Hspe1, 10 kDa heat shock protein, mitochondrial in Rattus norvegicus

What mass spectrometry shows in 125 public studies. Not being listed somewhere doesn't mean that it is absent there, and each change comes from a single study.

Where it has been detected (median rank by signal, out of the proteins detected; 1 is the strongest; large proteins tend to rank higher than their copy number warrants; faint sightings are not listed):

- glomerulus | no. 9 of 6200 (1 study)
- kidney tubules | no. 9 of 5900 (1 study)
- atrial cardiomyocytes | no. 18 of 4400 (1 study)
- oligodendrocyte precursor cells | no. 16 of 3400 (1 study)
- kidney | no. 26 of 4000 (6 studies, 6 to 96)
- heart primordium | no. 41 of 7200 (1 study)
- primitive heart tube | no. 44 of 7100 (1 study)
- primary hepatocytes | no. 31 of 2200 (1 study)
- spleen | no. 42 of 2600 (1 study)
- Sertoli cells | no. 60 of 4400 (1 study)
- nucleus accumbens | no. 80 of 5900 (2 studies, 69 to 91)
- RCS cells | no. 61 of 3400 (1 study)
- trigeminal ganglion | no. 76 of 4800 (1 study)
- cerebellum molecular layer | no. 81 of 5100 (1 study)
- cerebellar white matter | no. 82 of 4900 (1 study)
- INS-1 832/13 cells | no. 71 of 3200 (1 study)
- testis | no. 73 of 3000 (4 studies, 41 to 120)
- liver | no. 78 of 3000 (14 studies, middle half 36 to 130)
- bone marrow mesenchymal stromal cells | no. 120 of 7300 (1 study)
- cerebral cortex | no. 91 of 3900 (1 study)
- ovary | no. 74 of 2400 (1 study)
- cultured neuronal cells | no. 140 of 6300 (1 study)
- medial amygdala | no. 120 of 4500 (1 study)
- submandibular gland | no. 130 of 4700 (1 study)
- cortical neurons | no. 110 of 3300 (2 studies, 69 to 160)
- INS-1E cells | no. 170 of 6300 (2 studies, 130 to 200)
- cardiomyocytes | no. 130 of 3500 (4 studies, 56 to 140)
- liver microtissues | no. 64 of 880 (1 study)
- spinal cord | no. 160 of 5500 (4 studies, 110 to 450)
- heart left ventricle | no. 130 of 3300 (5 studies, 65 to 220)
- PC12 cells | no. 130 of 3600 (3 studies, 68 to 1200)
- hippocampus | no. 140 of 4000 (11 studies, middle half 130 to 230)
- brain | no. 130 of 3100 (8 studies, middle half 64 to 200)
- lateral septum | no. 150 of 3800 (1 study)
- right ventricle | no. 140 of 3200 (2 studies, 130 to 140)
- muscle | no. 93 of 1400 (1 study)
- medial prefrontal cortex | no. 160 of 4500 (1 study)
- frontal cortex | no. 190 of 5800 (2 studies, 140 to 250)
- left ventricle | no. 190 of 5400 (1 study)
- lung | no. 190 of 5100 (3 studies, 160 to 290)
- spermatocytes | no. 180 of 4300 (1 study)
- ependymal cells | no. 96 of 1100 (1 study)
- heart | no. 140 of 2100 (13 studies, middle half 94 to 190)
- left atrium | no. 240 of 5600 (1 study)
- right atrium | no. 250 of 5700 (1 study)
- spinal dorsal horn | no. 140 of 1700 (1 study)
- cardiac fibroblasts | no. 180 of 2800 (1 study)
- skeletal muscle | no. 180 of 2600 (2 studies, 110 to 240)
- astrocytes | no. 170 of 2200 (2 studies, 160 to 180)
- heart ventricle | no. 160 of 2100 (1 study)
- R28 cells | no. 230 of 4200 (1 study)
- prostate | no. 230 of 3900 (1 study)
- visual cortex | no. 200 of 1900 (1 study)
- neocortex | no. 260 of 3300 (1 study)
- spermatids | no. 300 of 4200 (1 study)
- neurointermediate lobe of pituitary | no. 460 of 7400 (2 studies)
- colon | no. 240 of 1800 (1 study)
- INS-1 cells | no. 420 of 5000 (1 study)
- thymus | no. 390 of 3800 (1 study)
- plantaris muscle | no. 230 of 1100 (1 study)
- retina | no. 160 of 520 (2 studies, 150 to 170)
- NR8383 cells | no. 440 of 3700 (2 studies, 370 to 510)
- tibialis anterior muscle | no. 180 of 640 (1 study)
- intestinal fluid | no. 210 of 480 (1 study)
- cardiomyocyte-neuron co-culture | no. 510 of 2500 (1 study)
- bronchoalveolar lavage fluid | no. 230 of 470 (1 study)
- C6 cells | no. 390 of 1100 (2 studies, 80 to 700)
- blood | no. 470 of 1400 (1 study)
- urine | no. 580 of 1900 (1 study)
- NR8383 macrophages | no. 490 of 1300 (1 study)
- cochlea | no. 1000 of 2000 (1 study)
- biotube graft | no. 960 of 1600 (1 study)

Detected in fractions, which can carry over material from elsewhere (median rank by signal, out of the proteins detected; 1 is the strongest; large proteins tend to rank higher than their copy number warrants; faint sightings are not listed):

- INS-1E cells, membranes | no. 90 of 9300 (1 study)
- adrenal cortex, extracellular matrix | no. 14 of 170 (1 study)
- outer renal cortex, depleted of abundant proteins | no. 50 of 1500 (1 study)
- juxtamedullary renal cortex, depleted of abundant proteins | no. 51 of 1500 (1 study)
- kidney, mitochondria | no. 42 of 810 (1 study)
- hippocampus, synaptosomes | no. 78 of 2100 (1 study)
- right ventricle, mitochondria | no. 100 of 2500 (1 study)
- frontal cortex, synaptosomes | no. 170 of 6700 (1 study)
- striatum, membranes | no. 160 of 2400 (1 study)
- cardiomyocytes, membranes and myofilaments | no. 130 of 1500 (1 study)
- primary hepatocytes, culture medium | no. 120 of 720 (1 study)
- hippocampus, synaptoneurosomes | no. 380 of 3800 (1 study)
- NR8383 macrophages, culture medium | no. 140 of 540 (1 study)
- liver, microsomes | no. 480 of 5400 (1 study)
- prefrontal cortex, synaptosol | no. 200 of 850 (1 study)
- prefrontal cortex, non-synaptic mitochondria | no. 230 of 960 (1 study)
- NR8383 cells, culture medium | no. 220 of 780 (1 study)
- PC12 cells, culture medium | no. 330 of 1600 (2 studies, 160 to 500)
- prefrontal cortex, synaptosomes | no. 380 of 1800 (1 study)
- INS-1E cells, nucleus | no. 1200 of 9300 (1 study)
- cultured neuronal cells, culture medium | no. 740 of 2900 (1 study)
- INS-1E cells, cytoplasm | no. 2000 of 6800 (1 study)

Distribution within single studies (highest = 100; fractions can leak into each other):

- right ventricle 100, left ventricle 82, left atrium 40, right atrium 36
- heart 100, liver 96, kidney 65, brain 32, down to lung 9
- kidney 100, testis 28, skeletal muscle 18, lung 13
- kidney 100, liver 87, brain 37, testis 26
- fractions of INS-1E cells: membranes 100, whole 51, nucleus 10, cytoplasm 3

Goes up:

- pork protein diet vs casein diet, in liver of male Sprague-Dawley rats: 1.6× (n=10)
- ATG5 knockout vs wild type, in rat PC12 cells (total cell lysate): 2.1× (n=3)

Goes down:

- Tbx18 transduction vs GFP transduction, in neonatal rat ventricular myocytes in culture: 1.3× (n=5)
- VAMP7 knockout vs wild type, in secreted proteins in the culture medium of rat PC12 cells: 3.8× (n=3)

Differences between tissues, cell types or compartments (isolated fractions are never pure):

- outer fraction vs inner fraction, in decellularized extracellular matrix from adult Sprague-Dawley rat adrenal cortex: 2× higher (n=6)
- brain vs liver, in Rattus norvegicus: 2.3× lower (n=3)
- C6 glioma cells vs astrocytes, in Rattus norvegicus: 2.2× higher (n=11)
- defect callus with scaffold vs contralateral bone, diabetic rats, 21 days, in femoral bone tissue of rats: 1.6× higher (n=4)
- cytoplasm vs total lysate, in Rattus norvegicus INS-1E cells: 19× lower (n=3)
- nucleus vs total lysate, in Rattus norvegicus INS-1E cells: 4.6× lower (n=3)
- kidney vs lung, in Rattus norvegicus: 7.5× higher (n=8, technical repeats)
- tubules vs glomeruli, after ex vivo perifusion, in Rattus norvegicus: 2.3× higher (n=3)
- left atrium vs left ventricle, in heart tissue of rats: 2× lower (n=3)
- liver vs brain, in Rattus norvegicus: 2.8× higher (n=8, technical repeats)
- lung vs kidney, in Rattus norvegicus: 8.3× lower (n=4)
- skeletal muscle vs liver, both fresh frozen, in Rattus norvegicus: 1.5× lower (n=4)
- right atrium vs right ventricle, in heart tissue of rats: 2.8× lower (n=3)
- skeletal muscle vs heart, in Rattus norvegicus: 3.1× lower (n=8, technical repeats)
- leg muscle vs kidney, in Rattus norvegicus: 4.9× lower (n=4)
- testis vs liver, both fresh frozen, in Rattus norvegicus: 2.6× lower (n=4)
- testis vs kidney, in Rattus norvegicus: 3.5× lower (n=4)
- testis vs liver, in Rattus norvegicus: 3.1× lower (n=3)